VIT_14s0068g00220 Eukaryotic translation initiation factor 3 subunit M in Vitis vinifera [D7SVA4]

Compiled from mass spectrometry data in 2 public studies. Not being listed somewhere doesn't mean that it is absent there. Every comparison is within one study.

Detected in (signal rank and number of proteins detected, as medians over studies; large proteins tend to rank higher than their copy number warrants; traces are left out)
young leaf (Vitis vinifera with Grapevine red blotch virus) [no. 1200 of 2400 (1 study)]
young leaf [no. 1200 of 2400 (1 study)]
leaf (Vitis vinifera with Grapevine red blotch virus) [no. 1600 of 3000 (1 study)]
leaf [no. 1600 of 2900 (1 study)]

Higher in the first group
berry mesocarp of Niagara Rosada grapevine | post-veraison vs veraison | 1.8x (n=3)